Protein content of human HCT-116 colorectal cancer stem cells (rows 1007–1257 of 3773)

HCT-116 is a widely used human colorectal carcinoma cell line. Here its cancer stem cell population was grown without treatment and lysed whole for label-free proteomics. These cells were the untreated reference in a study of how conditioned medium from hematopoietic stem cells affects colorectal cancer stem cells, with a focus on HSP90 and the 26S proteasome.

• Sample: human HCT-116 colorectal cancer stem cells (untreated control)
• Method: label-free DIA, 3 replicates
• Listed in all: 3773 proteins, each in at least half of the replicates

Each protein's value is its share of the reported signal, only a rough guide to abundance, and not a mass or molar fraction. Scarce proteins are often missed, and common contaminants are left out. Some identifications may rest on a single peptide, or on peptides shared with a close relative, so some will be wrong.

1007. ALYREF – THO complex subunit 4 [Q86V81] | 0.014%
1008. COPS4 – COP9 signalosome complex subunit 4 [Q9BT78] | 0.014%
1009. SF3B4 – Splicing factor 3B subunit 4 [Q15427] | 0.014%
1010. SLIT1 – Slit homolog 1 protein [O75093] | 0.014%
1011. SGTA – Small glutamine-rich tetratricopeptide repeat-containing protein alpha [O43765] | 0.014%
1012. PFDN2 – Prefoldin subunit 2 [Q9UHV9] | 0.014%
1013. NDUFA9 – NADH dehydrogenase [ubiquinone] 1 alpha subcomplex subunit 9, mitochondrial [Q16795] | 0.014%
1014. SF3A1 – Splicing factor 3A subunit 1 [Q15459] | 0.014%
1015. RBM8A – RNA-binding protein 8A [Q9Y5S9] | 0.014%
1016. MCM4 – DNA replication licensing factor MCM4 [P33991] | 0.014%
1017. CKMT1A – Creatine kinase U-type, mitochondrial [P12532] | 0.014%
1018. PCNP – PEST proteolytic signal-containing nuclear protein [Q8WW12] | 0.014%
1019. SNRPGP15/SNRPG – Putative small nuclear ribonucleoprotein G-like protein 15 [A8MWD9] | 0.014%
1020. ASPH – Aspartyl/asparaginyl beta-hydroxylase [Q12797] | 0.014%
1021. OCIAD1 – OCIA domain-containing protein 1 [Q9NX40] | 0.014%
1022. GAA – Lysosomal alpha-glucosidase [P10253] | 0.014%
1023. NDUFS3 – NADH dehydrogenase [ubiquinone] iron-sulfur protein 3, mitochondrial [O75489] | 0.014%
1024. MTDH – Protein LYRIC [Q86UE4] | 0.014%
1025. MAP2K1 – Dual specificity mitogen-activated protein kinase kinase 1 [Q02750] | 0.014%
1026. PYGB – Glycogen phosphorylase, brain form [P11216] | 0.014%
1027. PRPF6 – Pre-mRNA-processing factor 6 [O94906] | 0.014%
1028. ETF1 – Eukaryotic peptide chain release factor subunit 1 [P62495] | 0.014%
1029. COX7A2 – Cytochrome c oxidase subunit 7A2, mitochondrial [P14406] | 0.014%
1030. DNAJA3 – DnaJ homolog subfamily A member 3, mitochondrial [Q96EY1] | 0.014%
1031. LYPLA1 – Acyl-protein thioesterase 1 [O75608] | 0.014%
1032. AIMP1 – Aminoacyl tRNA synthase complex-interacting multifunctional protein 1 [Q12904] | 0.014%
1033. ME2 – NAD-dependent malic enzyme, mitochondrial [P23368] | 0.014%
1034. ZYX – Zyxin [Q15942] | 0.014%
1035. RRS1 – Ribosome biogenesis regulatory protein homolog [Q15050] | 0.014%
1036. CDH3 – Cadherin-3 [P22223] | 0.014%
1037. PAK2 – Serine/threonine-protein kinase PAK 2 [Q13177] | 0.014%
1038. PNP – Purine nucleoside phosphorylase [P00491] | 0.014%
1039. GRHPR – Glyoxylate reductase/hydroxypyruvate reductase [Q9UBQ7] | 0.014%
1040. NUP210 – Nuclear pore membrane glycoprotein 210 [Q8TEM1] | 0.014%
1041. MBOAT7 – Membrane-bound acylglycerophosphatidylinositol O-acyltransferase MBOAT7 [Q96N66] | 0.014%
1042. PGM3 – Phosphoacetylglucosamine mutase [O95394] | 0.013%
1043. RTCB – RNA-splicing ligase RtcB homolog [Q9Y3I0] | 0.013%
1044. PDLIM7 – PDZ and LIM domain protein 7 [Q9NR12] | 0.013%
1045. EIF3D – Eukaryotic translation initiation factor 3 subunit D [O15371] | 0.013%
1046. SNRPD1 – Small nuclear ribonucleoprotein Sm D1 [P62314] | 0.013%
1047. PMPCB – Mitochondrial-processing peptidase subunit beta [O75439] | 0.013%
1048. NUP98 – Nuclear pore complex protein Nup98-Nup96 [P52948] | 0.013%
1049. IARS1 – Isoleucine--tRNA ligase, cytoplasmic [P41252] | 0.013%
1050. PAFAH1B2 – Platelet-activating factor acetylhydrolase IB subunit alpha2 [P68402] | 0.013%
1051. NDUFV1 – NADH dehydrogenase [ubiquinone] flavoprotein 1, mitochondrial [P49821] | 0.013%
1052. AMBRA1 – Activating molecule in BECN1-regulated autophagy protein 1 [Q9C0C7] | 0.013%
1053. WDR3 – WD repeat-containing protein 3 [Q9UNX4] | 0.013%
1054. PALLD – Palladin [Q8WX93] | 0.013%
1055. BOP1 – Ribosome biogenesis protein BOP1 [Q14137] | 0.013%
1056. UBQLN4 – Ubiquilin-4 [Q9NRR5] | 0.013%
1057. NUBP2 – Cytosolic Fe-S cluster assembly factor NUBP2 [Q9Y5Y2] | 0.013%
1058. ATXN2L – Ataxin-2-like protein [Q8WWM7] | 0.013%
1059. DNAJA1 – DnaJ homolog subfamily A member 1 [P31689] | 0.013%
1060. RPS10 – Small ribosomal subunit protein eS10 [P46783] | 0.013%
1061. IDE – Insulin-degrading enzyme [P14735] | 0.013%
1062. AK3 – GTP:AMP phosphotransferase AK3, mitochondrial [Q9UIJ7] | 0.013%
1063. CORO1B – Coronin-1B [Q9BR76] | 0.013%
1064. LSM8 – U6 snRNA-associated Sm-like protein LSm8 [O95777] | 0.013%
1065. OGFR – Opioid growth factor receptor [Q9NZT2] | 0.013%
1066. LRRC47 – Leucine-rich repeat-containing protein 47 [Q8N1G4] | 0.013%
1067. ZNF622 – Cytoplasmic 60S subunit biogenesis factor ZNF622 [Q969S3] | 0.013%
1068. IMPDH1 – Inosine-5'-monophosphate dehydrogenase 1 [P20839] | 0.013%
1069. AP2M1 – AP-2 complex subunit mu [Q96CW1] | 0.013%
1070. AP2A1 – AP-2 complex subunit alpha-1 [O95782] | 0.013%
1071. MRPL12 – Large ribosomal subunit protein bL12m [P52815] | 0.013%
1072. DR1 – Protein Dr1 [Q01658] | 0.013%
1073. OTUB1 – Ubiquitin thioesterase OTUB1 [Q96FW1] | 0.013%
1074. CSK – Tyrosine-protein kinase CSK [P41240] | 0.013%
1075. DDX18 – ATP-dependent RNA helicase DDX18 [Q9NVP1] | 0.013%
1076. LIMA1 – LIM domain and actin-binding protein 1 [Q9UHB6] | 0.013%
1077. UBA2 – SUMO-activating enzyme subunit 2 [Q9UBT2] | 0.013%
1078. FAM3C – Protein FAM3C [Q92520] | 0.013%
1079. HEXB – Beta-hexosaminidase subunit beta [P07686] | 0.013%
1080. CDC73 – Parafibromin [Q6P1J9] | 0.013%
1081. HEATR1 – HEAT repeat-containing protein 1 [Q9H583] | 0.013%
1082. SRI – Sorcin [P30626] | 0.013%
1083. DIAPH1 – Protein diaphanous homolog 1 [O60610] | 0.013%
1084. CPSF6 – Cleavage and polyadenylation specificity factor subunit 6 [Q16630] | 0.013%
1085. GHITM – Growth hormone-inducible transmembrane protein [Q9H3K2] | 0.013%
1086. MRPL49 – Large ribosomal subunit protein mL49 [Q13405] | 0.013%
1087. DHCR7 – 7-dehydrocholesterol reductase [Q9UBM7] | 0.013%
1088. MRTO4 – mRNA turnover protein 4 homolog [Q9UKD2] | 0.013%
1089. TCOF1 – Treacle protein [Q13428] | 0.013%
1090. ARHGAP18 – Rho GTPase-activating protein 18 [Q8N392] | 0.013%
1091. THOC3 – THO complex subunit 3 [Q96J01] | 0.013%
1092. HMGN3 – High mobility group nucleosome-binding domain-containing protein 3 [Q15651] | 0.013%
1093. DDX46 – Probable ATP-dependent RNA helicase DDX46 [Q7L014] | 0.013%
1094. DNAJC3 – DnaJ homolog subfamily C member 3 [Q13217] | 0.013%
1095. ATP5MF – ATP synthase F(0) complex subunit f, mitochondrial [P56134] | 0.013%
1096. CSDE1 – Cold shock domain-containing protein E1 [O75534] | 0.013%
1097. MBNL1 – Muscleblind-like protein 1 [Q9NR56] | 0.013%
1098. CTNNB1 – Catenin beta-1 [P35222] | 0.013%
1099. COPS3 – COP9 signalosome complex subunit 3 [Q9UNS2] | 0.013%
1100. SART3 – Spliceosome associated factor 3, U4/U6 recycling protein [Q15020] | 0.013%
1101. RBM17 – Splicing factor 45 [Q96I25] | 0.013%
1102. PAFAH1B1 – Platelet-activating factor acetylhydrolase IB subunit beta [P43034] | 0.013%
1103. MACROH2A2 – Core histone macro-H2A.2 [Q9P0M6] | 0.013%
1104. LSM12 – Protein LSM12 [Q3MHD2] | 0.013%
1105. RABGGTB – Geranylgeranyl transferase type-2 subunit beta [P53611] | 0.013%
1106. LYPLA2 – Acyl-protein thioesterase 2 [O95372] | 0.013%
1107. MRPL37 – Large ribosomal subunit protein mL37 [Q9BZE1] | 0.013%
1108. EXOSC9 – Exosome complex component RRP45 [Q06265] | 0.013%
1109. MDK – Midkine [P21741] | 0.013%
1110. MTHFD2 – Bifunctional methylenetetrahydrofolate dehydrogenase/cyclohydrolase, mitochondrial [P13995] | 0.013%
1111. DRAP1 – Dr1-associated corepressor [Q14919] | 0.013%
1112. CHMP5 – Charged multivesicular body protein 5 [Q9NZZ3] | 0.013%
1113. FTSJ3 – pre-rRNA 2'-O-ribose RNA methyltransferase FTSJ3 [Q8IY81] | 0.013%
1114. SRP14 – Signal recognition particle 14 kDa protein [P37108] | 0.013%
1115. RRM2 – Ribonucleoside-diphosphate reductase subunit M2 [P31350] | 0.013%
1116. DNAJC9 – DnaJ homolog subfamily C member 9 [Q8WXX5] | 0.013%
1117. REEP5 – Receptor expression-enhancing protein 5 [Q00765] | 0.012%
1118. CYCS – Cytochrome c [P99999] | 0.012%
1119. NDUFB11 – NADH dehydrogenase [ubiquinone] 1 beta subcomplex subunit 11, mitochondrial [Q9NX14] | 0.012%
1120. DPYSL2 – Dihydropyrimidinase-related protein 2 [Q16555] | 0.012%
1121. LUC7L2 – Putative RNA-binding protein Luc7-like 2 [Q9Y383] | 0.012%
1122. HAT1 – Histone acetyltransferase type B catalytic subunit [O14929] | 0.012%
1123. MAT2B – Methionine adenosyltransferase 2 subunit beta [Q9NZL9] | 0.012%
1124. SEC23B – Protein transport protein Sec23B [Q15437] | 0.012%
1125. MTA2 – Metastasis-associated protein MTA2 [O94776] | 0.012%
1126. FKBP3 – Peptidyl-prolyl cis-trans isomerase FKBP3 [Q00688] | 0.012%
1127. TK1 – Thymidine kinase, cytosolic [P04183] | 0.012%
1128. NEDD8 – Ubiquitin-like protein NEDD8 [Q15843] | 0.012%
1129. MYBBP1A – Myb-binding protein 1A [Q9BQG0] | 0.012%
1130. MARCKSL1 – MARCKS-related protein [P49006] | 0.012%
1131. PPP2R2A – Serine/threonine-protein phosphatase 2A 55 kDa regulatory subunit B alpha isoform [P63151] | 0.012%
1132. GPRC5A – Retinoic acid-induced protein 3 [Q8NFJ5] | 0.012%
1133. TBRG4 – FAST kinase domain-containing protein 4 [Q969Z0] | 0.012%
1134. SBDS – Ribosome maturation protein SBDS [Q9Y3A5] | 0.012%
1135. CSTF3 – Cleavage stimulation factor subunit 3 [Q12996] | 0.012%
1136. USP14 – Ubiquitin carboxyl-terminal hydrolase 14 [P54578] | 0.012%
1137. USP10 – Ubiquitin carboxyl-terminal hydrolase 10 [Q14694] | 0.012%
1138. AIMP2 – Aminoacyl tRNA synthase complex-interacting multifunctional protein 2 [Q13155] | 0.012%
1139. POR – NADPH--cytochrome P450 reductase [P16435] | 0.012%
1140. NRAS – GTPase NRas [P01111] | 0.012%
1141. CDK2 – Cyclin-dependent kinase 2 [P24941] | 0.012%
1142. HACD3 – Very-long-chain (3R)-3-hydroxyacyl-CoA dehydratase 3 [Q9P035] | 0.012%
1143. MRPS22 – Small ribosomal subunit protein mS22 [P82650] | 0.012%
1144. AGK – Acylglycerol kinase, mitochondrial [Q53H12] | 0.012%
1145. CAPZA2 – F-actin-capping protein subunit alpha-2 [P47755] | 0.012%
1146. SNX2 – Sorting nexin-2 [O60749] | 0.012%
1147. IMP3 – U3 small nucleolar ribonucleoprotein protein IMP3 [Q9NV31] | 0.012%
1148. TOMM34 – Mitochondrial import receptor subunit TOM34 [Q15785] | 0.012%
1149. LBR – Delta(14)-sterol reductase LBR [Q14739] | 0.012%
1150. SCRIB – Protein scribble homolog [Q14160] | 0.012%
1151. IDH3A – Isocitrate dehydrogenase [NAD] subunit alpha, mitochondrial [P50213] | 0.012%
1152. SH3GL1 – Endophilin-A2 [Q99961] | 0.012%
1153. RPL21 – Large ribosomal subunit protein eL21 [P46778] | 0.012%
1154. AP3S1 – AP-3 complex subunit sigma-1 [Q92572] | 0.012%
1155. SPR – Sepiapterin reductase [P35270] | 0.012%
1156. GPX1 – Glutathione peroxidase 1 [P07203] | 0.012%
1157. RRP9 – U3 small nucleolar RNA-interacting protein 2 [O43818] | 0.012%
1158. SPTAN1 – Spectrin alpha chain, non-erythrocytic 1 [Q13813] | 0.012%
1159. DECR1 – 2,4-dienoyl-CoA reductase [(3E)-enoyl-CoA-producing], mitochondrial [Q16698] | 0.012%
1160. AFG3L2 – Mitochondrial inner membrane m-AAA protease component AFG3L2 [Q9Y4W6] | 0.012%
1161. SUCLA2 – Succinate--CoA ligase [ADP-forming] subunit beta, mitochondrial [Q9P2R7] | 0.012%
1162. ERRFI1 – ERBB receptor feedback inhibitor 1 [Q9UJM3] | 0.012%
1163. ATP6V1B2 – V-type proton ATPase subunit B, brain isoform [P21281] | 0.012%
1164. SEC23A – Protein transport protein Sec23A [Q15436] | 0.012%
1165. SERPINH1 – Serpin H1 [P50454] | 0.012%
1166. TPD52 – Tumor protein D52 [P55327] | 0.012%
1167. P4HA2 – Prolyl 4-hydroxylase subunit alpha-2 [O15460] | 0.012%
1168. CPA5 – Carboxypeptidase A5 [Q8WXQ8] | 0.012%
1169. NSFL1C – NSFL1 cofactor p47 [Q9UNZ2] | 0.012%
1170. MSH6 – DNA mismatch repair protein Msh6 [P52701] | 0.012%
1171. LMAN2 – Vesicular integral-membrane protein VIP36 [Q12907] | 0.012%
1172. PFKL – ATP-dependent 6-phosphofructokinase, liver type [P17858] | 0.012%
1173. HNRNPDL – Heterogeneous nuclear ribonucleoprotein D-like [O14979] | 0.012%
1174. EIF3J – Eukaryotic translation initiation factor 3 subunit J [O75822] | 0.012%
1175. BZW2 – eIF5-mimic protein 1 [Q9Y6E2] | 0.012%
1176. POLDIP2 – Polymerase delta-interacting protein 2 [Q9Y2S7] | 0.012%
1177. PLCB3 – 1-phosphatidylinositol 4,5-bisphosphate phosphodiesterase beta-3 [Q01970] | 0.012%
1178. NSF – Vesicle-fusing ATPase [P46459] | 0.012%
1179. SURF4 – Surfeit locus protein 4 [O15260] | 0.012%
1180. DUT – Deoxyuridine 5'-triphosphate nucleotidohydrolase, mitochondrial [P33316] | 0.012%
1181. EPB41L2 – Band 4.1-like protein 2 [O43491] | 0.012%
1182. ASCL4 – Achaete-scute homolog 4 [Q6XD76] | 0.012%
1183. SARS1 – Serine--tRNA ligase, cytoplasmic [P49591] | 0.012%
1184. ACO2 – Aconitate hydratase, mitochondrial [Q99798] | 0.012%
1185. PRPF31 – U4/U6 small nuclear ribonucleoprotein Prp31 [Q8WWY3] | 0.012%
1186. MVD – Diphosphomevalonate decarboxylase [P53602] | 0.012%
1187. VPS29 – Vacuolar protein sorting-associated protein 29 [Q9UBQ0] | 0.012%
1188. RBM12B – RNA-binding protein 12B [Q8IXT5] | 0.012%
1189. TMEM33 – Transmembrane protein 33 [P57088] | 0.012%
1190. SPCS2 – Signal peptidase complex subunit 2 [Q15005] | 0.012%
1191. PGM1 – Phosphoglucomutase-1 [P36871] | 0.012%
1192. ZMPSTE24 – CAAX prenyl protease 1 homolog [O75844] | 0.012%
1193. HDAC1 – Histone deacetylase 1 [Q13547] | 0.012%
1194. FLOT2 – Flotillin-2 [Q14254] | 0.012%, seen in 2 of 3
1195. FUBP3 – Far upstream element-binding protein 3 [Q96I24] | 0.012%
1196. PPAT – Amidophosphoribosyltransferase [Q06203] | 0.012%
1197. FBXO22 – F-box only protein 22 [Q8NEZ5] | 0.012%
1198. RCN1 – Reticulocalbin-1 [Q15293] | 0.012%
1199. YTHDF3 – YTH domain-containing family protein 3 [Q7Z739] | 0.012%
1200. TXNDC12 – Thioredoxin domain-containing protein 12 [O95881] | 0.012%
1201. MTPN – Myotrophin [P58546] | 0.012%
1202. EIF1AX – Eukaryotic translation initiation factor 1A, X-chromosomal [P47813] | 0.012%
1203. GALK1 – Galactokinase [P51570] | 0.012%
1204. ABHD11 – sn-1-specific diacylglycerol lipase ABHD11 [Q8NFV4] | 0.012%
1205. TNFRSF6B – Tumor necrosis factor receptor superfamily member 6B [O95407] | 0.012%
1206. CAMK2D – Calcium/calmodulin-dependent protein kinase type II subunit delta [Q13557] | 0.012%
1207. ACIN1 – Apoptotic chromatin condensation inducer in the nucleus [Q9UKV3] | 0.012%
1208. NAPRT – Nicotinate phosphoribosyltransferase [Q6XQN6] | 0.011%
1209. SUCLG1 – Succinate--CoA ligase [ADP/GDP-forming] subunit alpha, mitochondrial [P53597] | 0.011%
1210. PLS3 – Plastin-3 [P13797] | 0.011%
1211. C11orf68 – UPF0696 protein C11orf68 [Q9H3H3] | 0.011%
1212. PPP1CC – Serine/threonine-protein phosphatase PP1-gamma catalytic subunit [P36873] | 0.011%
1213. PDXP – Chronophin [Q96GD0] | 0.011%
1214. HSD17B4 – Peroxisomal multifunctional enzyme type 2 [P51659] | 0.011%
1215. UBFD1 – Ubiquitin domain-containing protein UBFD1 [O14562] | 0.011%
1216. DENR – Density-regulated protein [O43583] | 0.011%
1217. NDUFS4 – NADH dehydrogenase [ubiquinone] iron-sulfur protein 4, mitochondrial [O43181] | 0.011%
1218. BAG2 – BAG family molecular chaperone regulator 2 [O95816] | 0.011%
1219. DCTN2 – Dynactin subunit 2 [Q13561] | 0.011%
1220. SURF1 – Surfeit locus protein 1 [Q15526] | 0.011%
1221. NMT1 – Glycylpeptide N-tetradecanoyltransferase 1 [P30419] | 0.011%
1222. TUBB6 – Tubulin beta-6 chain [Q9BUF5] | 0.011%
1223. C11orf98 – Uncharacterized protein C11orf98 [E9PRG8] | 0.011%
1224. PRKAR1A – cAMP-dependent protein kinase type I-alpha regulatory subunit [P10644] | 0.011%
1225. MTHFD1L – Monofunctional C1-tetrahydrofolate synthase, mitochondrial [Q6UB35] | 0.011%
1226. GET4 – Golgi to ER traffic protein 4 homolog [Q7L5D6] | 0.011%
1227. DAP3 – Small ribosomal subunit protein mS29 [P51398] | 0.011%
1228. MRPS18B – Small ribosomal subunit protein mS40 [Q9Y676] | 0.011%
1229. PLPBP – Pyridoxal phosphate homeostasis protein [O94903] | 0.011%
1230. NAA50 – N-alpha-acetyltransferase 50 [Q9GZZ1] | 0.011%
1231. CYFIP1 – Cytoplasmic FMR1-interacting protein 1 [Q7L576] | 0.011%
1232. PRKCD – Protein kinase C delta type [Q05655] | 0.011%
1233. DBR1 – Lariat debranching enzyme [Q9UK59] | 0.011%
1234. ME1 – NADP-dependent malic enzyme [P48163] | 0.011%
1235. CRYZ – Quinone oxidoreductase [Q08257] | 0.011%
1236. PGM2 – Phosphopentomutase [Q96G03] | 0.011%
1237. PDCD11 – Protein RRP5 homolog [Q14690] | 0.011%
1238. SMC1A – Structural maintenance of chromosomes protein 1A [Q14683] | 0.011%
1239. SRPRB – Signal recognition particle receptor subunit beta [Q9Y5M8] | 0.011%
1240. DCXR – L-xylulose reductase [Q7Z4W1] | 0.011%
1241. STX12 – Syntaxin-12 [Q86Y82] | 0.011%
1242. G3BP2 – Ras GTPase-activating protein-binding protein 2 [Q9UN86] | 0.011%
1243. SCFD1 – Sec1 family domain-containing protein 1 [Q8WVM8] | 0.011%
1244. LAD1 – Ladinin-1 [O00515] | 0.011%
1245. LMAN1 – Protein ERGIC-53 [P49257] | 0.011%
1246. PRPS2 – Ribose-phosphate pyrophosphokinase 2 [P11908] | 0.011%
1247. LSR – Lipolysis-stimulated lipoprotein receptor [Q86X29] | 0.011%
1248. STT3B – Dolichyl-diphosphooligosaccharide--protein glycosyltransferase subunit STT3B [Q8TCJ2] | 0.011%
1249. TAP1 – Antigen peptide transporter 1 [Q03518] | 0.011%
1250. PTGES2 – Prostaglandin E synthase 2 [Q9H7Z7] | 0.011%
1251. CISD2 – CDGSH iron-sulfur domain-containing protein 2 [Q8N5K1] | 0.011%
1252. TPM1 – Tropomyosin alpha-1 chain [P09493] | 0.011%
1253. P4HA1 – Prolyl 4-hydroxylase subunit alpha-1 [P13674] | 0.011%
1254. POLR2E – DNA-directed RNA polymerases I, II, and III subunit RPABC1 [P19388] | 0.011%
1255. ACAD9 – Complex I assembly factor ACAD9, mitochondrial [Q9H845] | 0.011%
1256. NDUFS7 – NADH dehydrogenase [ubiquinone] iron-sulfur protein 7, mitochondrial [O75251] | 0.011%
1257. SNX3 – Sorting nexin-3 [O60493] | 0.011%